Caenorhabditis elegans Calcium-transporting ATPase (mca-2) [Q9TYP9]

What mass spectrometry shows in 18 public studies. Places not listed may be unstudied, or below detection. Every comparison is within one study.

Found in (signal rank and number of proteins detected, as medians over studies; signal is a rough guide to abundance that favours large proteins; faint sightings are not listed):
- young adult [#340 of 4900 (3 studies, 290 to 1100)]
- larva [#1100 of 3300 (1 study)]
- whole animal [#1300 of 5000 (3 studies, 1000 to 2100)]
- dauer larva [#1300 of 3100 (1 study)]
- whole body [#1600 of 5100 (3 studies)]
- whole organism [#1500 of 4500 (5 studies, 1000 to 2200)]
- L4 larva [#1100 of 1700 (1 study)]

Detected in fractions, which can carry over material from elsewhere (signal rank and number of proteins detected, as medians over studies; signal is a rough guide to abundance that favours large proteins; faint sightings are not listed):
- whole animal, insoluble fraction [#1100 of 3900 (1 study)]

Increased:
- adult day 12 vs adult day 2, both control RNAi — whole adult Caenorhabditis elegans worms fed E. coli HT115 — 1.5× (n=5)

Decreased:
- added Sip1 vs no added chaperone — insoluble fraction of lysate from non-synchronized hsp-17 deletion Caenorhabditis elegans heated at 37 °C — 1.9× (n=4)
- daf-2(e1370) vs wild type, both at day 15 of adulthood — whole adult C. elegans worms — 1.6× (n=4)